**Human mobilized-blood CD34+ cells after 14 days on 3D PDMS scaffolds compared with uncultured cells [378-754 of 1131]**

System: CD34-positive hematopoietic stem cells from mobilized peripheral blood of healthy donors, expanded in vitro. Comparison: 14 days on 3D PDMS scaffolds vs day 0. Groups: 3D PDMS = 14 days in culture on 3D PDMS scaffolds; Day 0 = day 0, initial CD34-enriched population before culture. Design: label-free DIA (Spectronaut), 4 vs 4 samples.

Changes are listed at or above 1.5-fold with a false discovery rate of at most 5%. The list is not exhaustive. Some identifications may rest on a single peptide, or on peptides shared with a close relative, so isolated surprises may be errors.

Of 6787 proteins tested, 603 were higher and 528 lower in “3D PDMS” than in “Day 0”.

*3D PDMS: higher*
Secretory carrier-associated membrane protein 4 (SCAMP4): 2.3×, 4/4 agree; Transferrin receptor protein 1 (TFRC): 2.3×, 4/4 agree; Sterol-4-alpha-carboxylate 3-dehydrogenase, decarboxylating (NSDHL): 2.3×, 4/4 agree; Phosphoglycerate kinase 2 (PGK2): 2.3×, 4/4 agree; Polypeptide N-acetylgalactosaminyltransferase 10 (GALNT10): 2.3×, 4/4 agree; Fatty acid CoA ligase Acsl3 (ACSL3): 2.3×, 4/4 agree; Signal-transducing adaptor protein 1 (STAP1): 2.3×, 4/4 agree; Synaptic vesicle membrane protein VAT-1 homolog (VAT1): 2.3×, 4/4 agree; Major facilitator superfamily domain-containing protein 6 (MFSD6): 2.3×, 4/4 agree; Prelamin-A/C (LMNA): 2.3×, 4/4 agree; Starch-binding domain-containing protein 1 (STBD1): 2.3×, 4/4 agree; Battenin (CLN3): 2.3×, 4/4 agree; Formin-binding protein 1-like (FNBP1L): 2.3×, 4/4 agree; SID1 transmembrane family member 2 (SIDT2): 2.3×, 4/4 agree; Peroxisomal multifunctional enzyme type 2 (HSD17B4): 2.2×, 4/4 agree; Gamma-interferon-inducible lysosomal thiol reductase (IFI30): 2.2×, 4/4 agree; NHS-like protein 3 (NHSL3): 2.2×, 4/4 agree; Phospholipid-transporting ATPase IF (ATP11B): 2.2×, 4/4 agree; Spectrin beta chain, erythrocytic (SPTB): 2.2×, 4/4 agree; Complement factor H (CFH): 2.2×, 4/4 agree; Copper-transporting ATPase 1 (ATP7A): 2.2×, 4/4 agree; Tyrosine-protein phosphatase non-receptor type 9 (PTPN9): 2.2×, 4/4 agree.
Ubiquitin-associated domain-containing protein 1 (UBAC1): 2.2×, 4/4 agree; Heat shock-related 70 kDa protein 2 (HSPA2): 2.2×, 4/4 agree; Ultra-long-chain fatty acid omega-hydroxylase (CYP4F22): 2.2×, 4/4 agree; AP2-associated protein kinase 1 (AAK1): 2.2×, 4/4 agree; Ras GTPase-activating protein 1 (RASA1): 2.2×, 4/4 agree; Phosphoglycerate mutase 1 (PGAM1): 2.2×, 4/4 agree; Protein tweety homolog 3 (TTYH3): 2.2×, 4/4 agree; Ras-related protein Rab-31 (RAB31): 2.2×, 4/4 agree; Protein pelota homolog (PELO): 2.2×, 4/4 agree; Mast/stem cell growth factor receptor Kit (KIT): 2.2×, 4/4 agree; Pyroglutamyl-peptidase 1 (PGPEP1): 2.2×, 4/4 agree; Glutamine--fructose-6-phosphate aminotransferase [isomerizing] 1 (GFPT1): 2.2×, 4/4 agree; Protein NDRG1 (NDRG1): 2.2×, 4/4 agree; Lysosome-associated membrane glycoprotein 1 (LAMP1): 2.2×, 4/4 agree; Pyruvate carboxylase, mitochondrial (PC): 2.2×, 4/4 agree; Putative phospholipase B-like 2 (PLBD2): 2.2×, 4/4 agree; Argininosuccinate lyase (ASL): 2.2×, 4/4 agree; NHL repeat-containing protein 3 (NHLRC3): 2.2×, 4/4 agree; Beta-1,4-galactosyltransferase 1 (B4GALT1): 2.2×, 4/4 agree; Beta-galactosidase (GLB1): 2.2×, 4/4 agree; Matrix-remodeling-associated protein 7 (MXRA7): 2.1×, 4/4 agree; Type 2 phosphatidylinositol 4,5-bisphosphate 4-phosphatase (PIP4P2): 2.1×, 4/4 agree.
Mevalonate kinase (MVK): 2.1×, 4/4 agree; Zinc transporter ZIP11 (SLC39A11): 2.1×, 4/4 agree; Double-stranded RNA-specific editase 1 (ADARB1): 2.1×, 4/4 agree; Interleukin-1 receptor accessory protein (IL1RAP): 2.1×, 4/4 agree; Kinesin-like protein KIF1A (KIF1A): 2.1×, 4/4 agree; CB1 cannabinoid receptor-interacting protein 1 (CNRIP1): 2.1×, 4/4 agree; Protein EVI2B (EVI2B): 2.1×, 4/4 agree; Formylglycine-generating enzyme (SUMF1): 2.1×, 4/4 agree; Progranulin (GRN): 2.1×, 4/4 agree; Hydroxymethylglutaryl-CoA lyase, mitochondrial (HMGCL): 2.1×, 4/4 agree; V-type proton ATPase 16 kDa proteolipid subunit c (ATP6V0C): 2.1×, 4/4 agree; Gelsolin (GSN): 2.1×, 4/4 agree; Coiled-coil domain-containing protein 88B (CCDC88B): 2.1×, 4/4 agree; UPF0729 protein C18orf32 (C18orf32): 2.1×, 4/4 agree; 5-oxoprolinase (OPLAH): 2.1×, 4/4 agree; Dehydrogenase/reductase SDR family member 7 (DHRS7): 2.1×, 4/4 agree; Pleckstrin homology domain-containing family F member 2 (PLEKHF2): 2.1×, 4/4 agree; 5'-nucleotidase domain-containing protein 2 (NT5DC2): 2.1×, 4/4 agree; Semaphorin-7A (SEMA7A): 2.1×, 4/4 agree; Regulator of G-protein signaling 10 (RGS10): 2.1×, 4/4 agree; Protein PRRC1 (PRRC1): 2.1×, 4/4 agree; Tripeptidyl-peptidase 1 (TPP1): 2.1×, 4/4 agree.
Aminopeptidase N (ANPEP): 2.1×, 4/4 agree; Ribulose-phosphate 3-epimerase-like protein 1 (RPEL1): 2.1×, 4/4 agree; Cation-independent mannose-6-phosphate receptor (IGF2R): 2.1×, 4/4 agree; GDP-fucose protein O-fucosyltransferase 2 (POFUT2): 2.1×, 4/4 agree; Procollagen-lysine,2-oxoglutarate 5-dioxygenase 1 (PLOD1): 2×, 4/4 agree; Integrin alpha-M (ITGAM): 2×, 4/4 agree; Actin-related protein 2/3 complex subunit 5 (ARPC5): 2×, 4/4 agree; Protein arginine methyltransferase NDUFAF7, mitochondrial (NDUFAF7): 2×, 4/4 agree; E3 ubiquitin-protein ligase RNF5 (RNF5): 2×, 4/4 agree; Cytohesin-4 (CYTH4): 2×, 4/4 agree; Pyridoxal-dependent decarboxylase domain-containing protein 1 (PDXDC1): 2×, 4/4 agree; Prosaposin (PSAP): 2×, 4/4 agree; Unconventional myosin-Id (MYO1D): 2×, 4/4 agree; Ras-related protein Rab-8B (RAB8B): 2×, 4/4 agree; Alpha-L-iduronidase (IDUA): 2×, 4/4 agree; Choline-phosphate cytidylyltransferase B (PCYT1B): 2×, 4/4 agree; Integral membrane protein GPR180 (GPR180): 2×, 4/4 agree; GRB2-related adapter protein 2 (GRAP2): 2×, 4/4 agree; Claudin domain-containing protein 1 (CLDND1): 2×, 4/4 agree; Glycerol-3-phosphate phosphatase (PGP): 2×, 4/4 agree; Motile sperm domain-containing protein 2 (MOSPD2): 2×, 4/4 agree; SPRY domain-containing protein 7 (SPRYD7): 2×, 4/4 agree.
Pyridoxal kinase (PDXK): 2×, 4/4 agree; Bis(5'-adenosyl)-triphosphatase ENPP4 (ENPP4): 2×, 4/4 agree; 2-5A-dependent ribonuclease (RNASEL): 2×, 4/4 agree; B-cell CLL/lymphoma 7 protein family member A (BCL7A): 2×, 4/4 agree; Mammalian ependymin-related protein 1 (EPDR1): 2×, 4/4 agree; Band 3 anion transport protein (SLC4A1): 2×, 4/4 agree; Annexin A2 (ANXA2): 2×, 4/4 agree; Epididymis-specific alpha-mannosidase (MAN2B2): 2×, 4/4 agree; Protein phosphatase 1 regulatory subunit 3D (PPP1R3D): 2×, 4/4 agree; Unconventional myosin-If (MYO1F): 2×, 4/4 agree; V-type proton ATPase 116 kDa subunit a 2 (ATP6V0A2): 2×, 4/4 agree; Calcium-regulated heat-stable protein 1 (CARHSP1): 2×, 4/4 agree; Leukocyte surface antigen CD53 (CD53): 2×, 4/4 agree; Reticulon-4 receptor-like 2 (RTN4RL2): 2×, 4/4 agree; Zinc transporter SLC39A7 (SLC39A7): 2×, 4/4 agree; ADP-ribosylation factor-like protein 13B (ARL13B): 2×, 4/4 agree; 14-3-3 protein gamma (YWHAG): 2×, 4/4 agree; Glucose-6-phosphate isomerase (GPI): 2×, 4/4 agree; Long-chain fatty acid transport protein 3 (SLC27A3): 2×, 4/4 agree; Oxysterol-binding protein-related protein 3 (OSBPL3): 2×, 4/4 agree; Protein YIPF5 (YIPF5): 2×, 4/4 agree; Hexokinase-2 (HK2): 2×, 4/4 agree.
T-cell surface glycoprotein CD4 (CD4): 2×, 4/4 agree; Disks large-associated protein 4 (DLGAP4): 1.9×, 4/4 agree; Glucose 1,6-bisphosphate synthase (PGM2L1): 1.9×, 4/4 agree; Unconventional myosin-Ic (MYO1C): 1.9×, 4/4 agree; Type 1 phosphatidylinositol 4,5-bisphosphate 4-phosphatase (PIP4P1): 1.9×, 4/4 agree; Succinate--CoA ligase [GDP-forming] subunit beta, mitochondrial (SUCLG2): 1.9×, 4/4 agree; Arf-GAP with SH3 domain, ANK repeat and PH domain-containing protein 1 (ASAP1): 1.9×, 4/4 agree; Protein FAM210A (FAM210A): 1.9×, 4/4 agree; FYVE and coiled-coil domain-containing protein 1 (FYCO1): 1.9×, 4/4 agree; Mitogen-activated protein kinase kinase kinase kinase 4 (MAP4K4): 1.9×, 4/4 agree; Osteopontin (SPP1): 1.9×, 4/4 agree; 1-acyl-sn-glycerol-3-phosphate acyltransferase alpha (AGPAT1): 1.9×, 4/4 agree; Tetratricopeptide repeat protein 9A (TTC9): 1.9×, 4/4 agree; Retinoid-inducible serine carboxypeptidase (SCPEP1): 1.9×, 4/4 agree; E3 ubiquitin-protein ligase MARCHF5 (MARCHF5): 1.9×, 4/4 agree; Hydroxyacylglutathione hydrolase, mitochondrial (HAGH): 1.9×, 4/4 agree; Ubiquitin carboxyl-terminal hydrolase 32 (USP32): 1.9×, 4/4 agree; PH and SEC7 domain-containing protein 4 (PSD4): 1.9×, 4/4 agree; Protein kinase C alpha type (PRKCA): 1.9×, 4/4 agree; SH3 domain-binding protein 1 (SH3BP1): 1.9×, 4/4 agree; Vacuolar protein sorting-associated protein 26C (VPS26C): 1.9×, 4/4 agree; Ethanolamine-phosphate cytidylyltransferase (PCYT2): 1.9×, 4/4 agree.
DnaJ homolog subfamily C member 3 (DNAJC3): 1.9×, 4/4 agree; V-type proton ATPase subunit E 1 (ATP6V1E1): 1.9×, 4/4 agree; SAM domain-containing protein SAMSN-1 (SAMSN1): 1.9×, 4/4 agree; Phospholipid scramblase 3 (PLSCR3): 1.9×, 4/4 agree; Ankyrin-1 (ANK1): 1.9×, 4/4 agree; Damage-control phosphatase ARMT1 (ARMT1): 1.9×, 4/4 agree; Ferredoxin-fold anticodon-binding domain-containing protein 1 (FDXACB1): 1.9×, 4/4 agree; Coronin-1A (CORO1A): 1.9×, 4/4 agree; Tubulin beta-3 chain (TUBB3): 1.9×, 4/4 agree; Rab-like protein 2A (RABL2A/RABL2B): 1.9×, 4/4 agree; Protein disulfide-isomerase A4 (PDIA4): 1.9×, 4/4 agree; Uncharacterized protein FLJ45252 (Q6ZSR9): 1.9×, 4/4 agree; V-type proton ATPase subunit H (ATP6V1H): 1.9×, 4/4 agree; Branched-chain-amino-acid aminotransferase, cytosolic (BCAT1): 1.9×, 4/4 agree; Membrane-bound glycerophospholipid O-acyltransferase 2 (MBOAT2): 1.9×, 4/4 agree; Protein cornichon homolog 4 (CNIH4): 1.9×, 4/4 agree; Beta-hexosaminidase subunit alpha (HEXA): 1.9×, 4/4 agree; Prostaglandin G/H synthase 1 (PTGS1): 1.9×, 4/4 agree; Transmembrane 7 superfamily member 3 (TM7SF3): 1.9×, 4/4 agree; Cytochrome c oxidase assembly protein COX11, mitochondrial (COX11): 1.9×, 4/4 agree; DENN domain-containing protein 1C (DENND1C): 1.9×, 4/4 agree; V-type proton ATPase subunit G 1 (ATP6V1G1): 1.9×, 4/4 agree.
Ribonuclease T2 (RNASET2): 1.9×, 4/4 agree; Ornithine aminotransferase, mitochondrial (OAT): 1.9×, 4/4 agree; Auxilin (DNAJC6): 1.9×, 4/4 agree; RNA demethylase ALKBH5 (ALKBH5): 1.9×, 4/4 agree; Squalene monooxygenase (SQLE): 1.9×, 4/4 agree; Tyrosine-protein phosphatase non-receptor type 7 (PTPN7): 1.9×, 4/4 agree; Ras-related protein R-Ras (RRAS): 1.9×, 4/4 agree; Neuroblast differentiation-associated protein AHNAK (AHNAK): 1.9×, 4/4 agree; N-acetylgalactosamine kinase (GALK2): 1.9×, 4/4 agree; Rab GDP dissociation inhibitor alpha (GDI1): 1.8×, 4/4 agree; Calumenin (CALU): 1.8×, 4/4 agree; Mitogen-activated protein kinase kinase kinase 20 (MAP3K20): 1.8×, 4/4 agree; DENN domain-containing protein 10 (DENND10): 1.8×, 4/4 agree; Peroxiredoxin-like 2A (PRXL2A): 1.8×, 4/4 agree; Tetratricopeptide repeat protein 13 (TTC13): 1.8×, 4/4 agree; Small COPII coat GTPase SAR1B (SAR1B): 1.8×, 4/4 agree; Carbonic anhydrase 2 (CA2): 1.8×, 4/4 agree; Actin-related protein 2/3 complex subunit 4 (ARPC4): 1.8×, 4/4 agree; Serine/threonine-protein kinase OSR1 (OXSR1): 1.8×, 4/4 agree; Lysosomal protective protein (CTSA): 1.8×, 4/4 agree; Peroxiredoxin-6 (PRDX6): 1.8×, 4/4 agree; Lanosterol 14-alpha demethylase (CYP51A1): 1.8×, 4/4 agree.
Small glutamine-rich tetratricopeptide repeat-containing protein beta (SGTB): 1.8×, 4/4 agree; Succinate dehydrogenase [ubiquinone] cytochrome b small subunit, mitochondrial (SDHD): 1.8×, 4/4 agree; Serine/threonine-protein phosphatase 2B catalytic subunit beta isoform (PPP3CB): 1.8×, 4/4 agree; Monoacylglycerol lipase ABHD6 (ABHD6): 1.8×, 4/4 agree; Epidermal growth factor receptor kinase substrate 8 (EPS8): 1.8×, 4/4 agree; Glycerophosphodiester phosphodiesterase 1 (GDE1): 1.8×, 4/4 agree; ATP-dependent 6-phosphofructokinase, platelet type (PFKP): 1.8×, 4/4 agree; Ras-related protein Ral-B (RALB): 1.8×, 4/4 agree; Protein THEMIS2 (THEMIS2): 1.8×, 4/4 agree; Cyclin-dependent kinase 5 (CDK5): 1.8×, 4/4 agree; Septin-2 (SEPTIN2): 1.8×, 4/4 agree; Leukocyte surface antigen CD47 (CD47): 1.8×, 4/4 agree; Dipeptidyl peptidase 1 (CTSC): 1.8×, 4/4 agree.

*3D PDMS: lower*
RNA-binding protein Musashi homolog 2 (MSI2): 2×, 4/4 agree; Polymerase delta-interacting protein 3 (POLDIP3): 2×, 4/4 agree; Zinc finger protein 24 (ZNF24): 2×, 4/4 agree; Trimeric intracellular cation channel type B (TMEM38B): 2×, 3/3 agree; tRNA-splicing endonuclease subunit Sen34 (TSEN34): 2×, 4/4 agree; tRNA-splicing endonuclease subunit Sen15 (TSEN15): 2×, 4/4 agree; Nuclear receptor coactivator 5 (NCOA5): 2×, 4/4 agree; Nuclear speckle splicing regulatory protein 1 (NSRP1): 2×, 4/4 agree; Protein AF1q (MLLT11): 2×, 4/4 agree; Signal recognition particle receptor subunit beta (SRPRB): 2×, 4/4 agree; ATPase family AAA domain-containing protein 3B (ATAD3B): 2×, 4/4 agree; Caspase-6 (CASP6): 2×, 4/4 agree; Microprocessor complex subunit DGCR8 (DGCR8): 2×, 4/4 agree; Serine/threonine-protein kinase RIO1 (RIOK1): 2×, 4/4 agree; Synaptophysin-like protein 1 (SYPL1): 2×, 4/4 agree; Krueppel-like factor 16 (KLF16): 2×, 4/4 agree; Forkhead box protein P1 (FOXP1): 2×, 4/4 agree; E3 ubiquitin-protein ligase MSL2 (MSL2): 2×, 4/4 agree; Dimethyladenosine transferase (DIMT1): 2×, 4/4 agree; Spindlin interactor and repressor of chromatin-binding protein (SPINDOC): 2×, 3/3 agree; Cell death regulator Aven (AVEN): 2×, 4/4 agree.
Zinc finger protein 609 (ZNF609): 2×, 4/4 agree; Serine/arginine-rich splicing factor 5 (SRSF5): 2×, 4/4 agree; Probable ribosome biogenesis protein RLP24 (RSL24D1): 2×, 4/4 agree; Tripartite motif-containing protein 44 (TRIM44): 2×, 4/4 agree; Myeloid leukemia factor 2 (MLF2): 2×, 4/4 agree; Transmembrane emp24 domain-containing protein 1 (TMED1): 2×, 4/4 agree; Ribosomal protein uL30-like (RPL7L1): 2×, 4/4 agree; Ribosome production factor 1 (RPF1): 2×, 4/4 agree; Selenoprotein H (SELENOH): 2×, 4/4 agree; Chromatin modification-related protein MEAF6 (MEAF6): 2×, 4/4 agree; BUD13 homolog (BUD13): 2×, 4/4 agree; Zinc finger E-box-binding homeobox 1 (ZEB1): 2×, 4/4 agree; Scaffold attachment factor B2 (SAFB2): 2×, 4/4 agree; Pre-mRNA-splicing factor SLU7 (SLU7): 2×, 4/4 agree; Single-stranded DNA-binding protein 2 (SSBP2): 2×, 4/4 agree; Nucleolar protein 16 (NOP16): 2×, 4/4 agree; RNA-binding protein 28 (RBM28): 1.9×, 4/4 agree; Iron-sulfur cluster assembly factor IBA57, mitochondrial (IBA57): 1.9×, 4/4 agree; DnaJ homolog subfamily A member 1 (DNAJA1): 1.9×, 4/4 agree; Gamma-taxilin (TXLNG): 1.9×, 4/4 agree; Zinc finger protein 668 (ZNF668): 1.9×, 3/3 agree.
TLE family member 5 (TLE5): 1.9×, 4/4 agree; Ribosomal RNA processing protein 1 homolog B (RRP1B): 1.9×, 4/4 agree; Deoxyhypusine hydroxylase (DOHH): 1.9×, 4/4 agree; Nucleolar GTP-binding protein 2 (GNL2): 1.9×, 4/4 agree; Small ribosomal subunit protein uS12 (RPS23): 1.9×, 4/4 agree; Calmegin (CLGN): 1.9×, 4/4 agree; Cyclin-dependent kinase 2-associated protein 1 (CDK2AP1): 1.9×, 4/4 agree; Metastasis-associated protein MTA1 (MTA1): 1.9×, 4/4 agree; Zinc finger protein 316 (ZNF316): 1.9×, 4/4 agree; Matrin-3 (MATR3): 1.9×, 4/4 agree; Probable rRNA-processing protein EBP2 (EBNA1BP2): 1.9×, 4/4 agree; Nuclear factor 1 C-type (NFIC): 1.9×, 4/4 agree; Solute carrier family 25 member 32 (SLC25A32): 1.9×, 3/3 agree; Ran-binding protein 6 (RANBP6): 1.9×, 4/4 agree; Endoplasmic reticulum metallopeptidase 1 (ERMP1): 1.9×, 4/4 agree; PHD finger protein 23 (PHF23): 1.9×, 4/4 agree; Spectrin alpha chain, non-erythrocytic 1 (SPTAN1): 1.9×, 4/4 agree; Heat shock 70 kDa protein 6 (HSPA6): 1.9×, 4/4 agree; Caprin-1 (CAPRIN1): 1.9×, 4/4 agree; Heat shock cognate 71 kDa protein (HSPA8): 1.9×, 4/4 agree; 28S rRNA (cytosine(4447)-C(5))-methyltransferase (NOP2): 1.9×, 4/4 agree.
Pre-mRNA-splicing factor CWC25 homolog (CWC25): 1.9×, 4/4 agree; Heterogeneous nuclear ribonucleoproteins C1/C2 (HNRNPC): 1.9×, 4/4 agree; 2-methoxy-6-polyprenyl-1,4-benzoquinol methylase, mitochondrial (COQ5): 1.9×, 4/4 agree; Heterogeneous nuclear ribonucleoprotein R (HNRNPR): 1.9×, 4/4 agree; Histone H3.1 (H3C1): 1.9×, 4/4 agree; Zinc finger protein 281 (ZNF281): 1.9×, 4/4 agree; Retinoic acid-induced protein 1 (RAI1): 1.9×, 4/4 agree; Nitric oxide synthase-interacting protein (NOSIP): 1.9×, 4/4 agree; Protein KRI1 homolog (KRI1): 1.9×, 4/4 agree; ATPase MORC2 (MORC2): 1.8×, 4/4 agree; Peregrin (BRPF1): 1.8×, 4/4 agree; ATP-dependent RNA helicase DDX3X (DDX3X): 1.8×, 4/4 agree; WD repeat-containing protein 46 (WDR46): 1.8×, 4/4 agree; Methylcrotonoyl-CoA carboxylase subunit alpha, mitochondrial (MCCC1): 1.8×, 4/4 agree; Eukaryotic translation initiation factor 4H (EIF4H): 1.8×, 4/4 agree; T-box brain protein 1 (TBR1): 1.8×, 4/4 agree; Neuroguidin (NGDN): 1.8×, 4/4 agree; Small ribosomal subunit protein uS15 (RPS13): 1.8×, 4/4 agree; Polyadenylate-binding protein-interacting protein 2 (PAIP2): 1.8×, 4/4 agree; UPF0688 protein C1orf174 (C1orf174): 1.8×, 4/4 agree; Protein LTV1 homolog (LTV1): 1.8×, 4/4 agree.
Zinc finger protein 865 (ZNF865): 1.8×, 4/4 agree; Testis-specific Y-encoded-like protein 5 (TSPYL5): 1.8×, 4/4 agree; Zinc transporter ZIP10 (SLC39A10): 1.8×, 4/4 agree; Spectrin beta chain, non-erythrocytic 1 (SPTBN1): 1.8×, 4/4 agree; PML-RARA-regulated adapter molecule 1 (PRAM1): 1.8×, 4/4 agree; 5-hydroxymethyl-dUMP N-hydrolase (DNPH1): 1.8×, 4/4 agree; Ribosome biogenesis protein BOP1 (BOP1): 1.8×, 4/4 agree; SWI/SNF-related matrix-associated actin-dependent regulator of chromatin subfamily D member 1 (SMARCD1): 1.8×, 4/4 agree; Splicing regulator SDE2 (SDE2): 1.8×, 4/4 agree; Small ribosomal subunit protein eS26 (RPS26): 1.8×, 4/4 agree; UPF0488 protein C8orf33 (C8orf33): 1.8×, 4/4 agree; MARCKS-related protein (MARCKSL1): 1.8×, 4/4 agree; Transcription elongation factor A protein-like 4 (TCEAL4): 1.8×, 4/4 agree; Regulator of nonsense transcripts 3B (UPF3B): 1.8×, 4/4 agree; Transcription termination factor 3, mitochondrial (MTERF3): 1.8×, 4/4 agree; Ribosomal RNA processing protein 1 homolog A (RRP1): 1.8×, 4/4 agree; Protein mono-ADP-ribosyltransferase PARP14 (PARP14): 1.8×, 4/4 agree; Zinc finger protein 121 (ZNF121): 1.8×, 4/4 agree; Nucleolar protein 58 (NOP58): 1.8×, 4/4 agree; Importin subunit alpha-1 (KPNA2): 1.8×, 4/4 agree; Male-enhanced antigen 1 (MEA1): 1.8×, 4/4 agree.
Abasic site processing protein HMCES (HMCES): 1.8×, 4/4 agree; Histone-lysine N-methyltransferase 2A (KMT2A): 1.8×, 4/4 agree; RNA-binding protein 34 (RBM34): 1.8×, 4/4 agree; Nucleolin (NCL): 1.8×, 4/4 agree; Trimethylguanosine synthase (TGS1): 1.8×, 4/4 agree; Phosphatidylethanolamine-binding protein 1 (PEBP1): 1.8×, 4/4 agree; Activity-dependent neuroprotector homeobox protein (ADNP): 1.8×, 4/4 agree; DNA methyltransferase 1-associated protein 1 (DMAP1): 1.8×, 4/4 agree; Serine/arginine-rich splicing factor 6 (SRSF6): 1.8×, 4/4 agree; DNA (cytosine-5)-methyltransferase 1 (DNMT1): 1.8×, 4/4 agree; Sterol O-acyltransferase 1 (SOAT1): 1.8×, 4/4 agree; Nucleolar protein 8 (NOL8): 1.8×, 4/4 agree; Zinc finger protein ubi-d4 (DPF2): 1.8×, 4/4 agree; Ubiquitin carboxyl-terminal hydrolase 22 (USP22): 1.8×, 4/4 agree; Zinc finger protein 362 (ZNF362): 1.8×, 4/4 agree; Ras-related and estrogen-regulated growth inhibitor-like protein (RERGL): 1.8×, 4/4 agree; WD repeat-containing protein 74 (WDR74): 1.8×, 4/4 agree; H/ACA ribonucleoprotein complex subunit 1 (GAR1): 1.8×, 4/4 agree; Deoxynucleotidyltransferase terminal-interacting protein 2 (DNTTIP2): 1.8×, 4/4 agree; Nucleoplasmin-3 (NPM3): 1.8×, 4/4 agree; MAP7 domain-containing protein 3 (MAP7D3): 1.7×, 4/4 agree.
Inositol polyphosphate 4-phosphatase type II (INPP4B): 1.7×, 4/4 agree; Probable U3 small nucleolar RNA-associated protein 11 (UTP11): 1.7×, 4/4 agree; Guanylate-binding protein 1 (GBP1): 1.7×, 4/4 agree; Zinc finger protein 512 (ZNF512): 1.7×, 4/4 agree; Protein PRRC2B (PRRC2B): 1.7×, 4/4 agree; Nucleolar RNA helicase 2 (DDX21): 1.7×, 4/4 agree; Transmembrane protein 230 (TMEM230): 1.7×, 4/4 agree; ATP-binding cassette sub-family F member 2 (ABCF2): 1.7×, 4/4 agree; Nucleotide triphosphate diphosphatase NUDT15 (NUDT15): 1.7×, 4/4 agree; ESF1 homolog (ESF1): 1.7×, 4/4 agree; RNA-binding protein 4 (RBM4): 1.7×, 4/4 agree; Breakpoint cluster region protein (BCR): 1.7×, 4/4 agree; F-box-like/WD repeat-containing protein TBL1XR1 (TBL1XR1): 1.7×, 4/4 agree; Bystin (BYSL): 1.7×, 4/4 agree; ADP-ribosylation factor-like protein 2-binding protein (ARL2BP): 1.7×, 4/4 agree; T-cell surface glycoprotein CD5 (CD5): 1.7×, 4/4 agree; Alpha-ketoglutarate-dependent dioxygenase alkB homolog 7, mitochondrial (ALKBH7): 1.7×, 4/4 agree; Signal transducer and activator of transcription 5A (STAT5A): 1.7×, 4/4 agree; DNA-directed RNA polymerase III subunit RPC10 (POLR3K): 1.7×, 4/4 agree; Zinc finger CCCH domain-containing protein 18 (ZC3H18): 1.7×, 4/4 agree; Methylcrotonoyl-CoA carboxylase beta chain, mitochondrial (MCCC2): 1.7×, 4/4 agree.
Induced myeloid leukemia cell differentiation protein Mcl-1 (MCL1): 1.7×, 4/4 agree; Inhibitor of growth protein 4 (ING4): 1.7×, 4/4 agree; Alpha-aminoadipic semialdehyde dehydrogenase (ALDH7A1): 1.7×, 4/4 agree; Nuclear exosome regulator NRDE2 (NRDE2): 1.7×, 4/4 agree; RNA-binding protein PNO1 (PNO1): 1.7×, 4/4 agree; Pericentrin (PCNT): 1.7×, 4/4 agree; ATP-dependent RNA helicase DHX33 (DHX33): 1.7×, 4/4 agree; Guanine nucleotide-binding protein-like 3 (GNL3): 1.7×, 4/4 agree; Telomere-associated protein RIF1 (RIF1): 1.7×, 4/4 agree; ATP-dependent DNA helicase DDX31 (DDX31): 1.7×, 4/4 agree; FMR1-interacting protein NUFIP2 (NUFIP2): 1.7×, 4/4 agree; E3 ubiquitin-protein ligase DTX3L (DTX3L): 1.7×, 4/4 agree; Large ribosomal subunit protein mL63 (MRPL57): 1.7×, 4/4 agree; Transcription factor 12 (TCF12): 1.7×, 4/4 agree; Cilia- and flagella-associated protein 298 (CFAP298): 1.7×, 4/4 agree; Polynucleotide 5'-hydroxyl-kinase NOL9 (NOL9): 1.7×, 4/4 agree; RAS guanyl-releasing protein 2 (RASGRP2): 1.7×, 4/4 agree; ATP-dependent RNA helicase DHX30 (DHX30): 1.7×, 4/4 agree; tRNA (guanine-N(7)-)-methyltransferase (METTL1): 1.7×, 4/4 agree; Fibronectin type-III domain-containing protein 3A (FNDC3A): 1.7×, 4/4 agree; Alpha-aminoadipic semialdehyde synthase, mitochondrial (AASS): 1.7×, 4/4 agree.
5'-3' exoribonuclease 2 (XRN2): 1.7×, 4/4 agree; WW domain-binding protein 11 (WBP11): 1.7×, 4/4 agree; Serine/arginine-rich splicing factor 10 (SRSF10): 1.7×, 4/4 agree; Peptidylprolyl isomerase domain and WD repeat-containing protein 1 (PPWD1): 1.7×, 4/4 agree; RRP12-like protein (RRP12): 1.7×, 4/4 agree; SWI/SNF complex subunit SMARCC1 (SMARCC1): 1.7×, 4/4 agree; Activator of basal transcription 1 (ABT1): 1.7×, 4/4 agree; S-adenosylmethionine synthase isoform type-2 (MAT2A): 1.7×, 4/4 agree; Transformer-2 protein homolog alpha (TRA2A): 1.7×, 4/4 agree; Dual specificity protein kinase CLK2 (CLK2): 1.7×, 4/4 agree; Zinc finger and BTB domain-containing protein 2 (ZBTB2): 1.7×, 4/4 agree; Xaa-Arg dipeptidase (PM20D2): 1.7×, 4/4 agree; Probable ATP-dependent RNA helicase DHX40 (DHX40): 1.7×, 4/4 agree; Disks large homolog 3 (DLG3): 1.7×, 4/4 agree; E2F-associated phosphoprotein (EAPP): 1.7×, 4/4 agree; Mortality factor 4-like protein 1 (MORF4L1): 1.7×, 4/4 agree; Glutaryl-CoA dehydrogenase, mitochondrial (GCDH): 1.7×, 4/4 agree; La-related protein 7 (LARP7): 1.7×, 4/4 agree; Lysophosphatidic acid phosphatase type 6 (ACP6): 1.7×, 4/4 agree; Zinc finger protein 251 (ZNF251): 1.7×, 4/4 agree.